**Membrane protein (SCO1543), Streptomyces coelicolor**

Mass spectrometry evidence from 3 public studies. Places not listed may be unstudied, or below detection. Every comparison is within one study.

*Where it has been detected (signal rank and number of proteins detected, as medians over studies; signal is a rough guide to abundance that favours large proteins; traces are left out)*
cultured cells; no. 1000 of 2000 (3 studies, 880 to 1400)

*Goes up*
strain 8H1B vs wild type — Streptomyces coelicolor colonies grown on SFM agar — 1.7× (n=3)
strain 9H1B vs wild type — Streptomyces coelicolor colonies grown on SFM agar — 1.8× (n=3)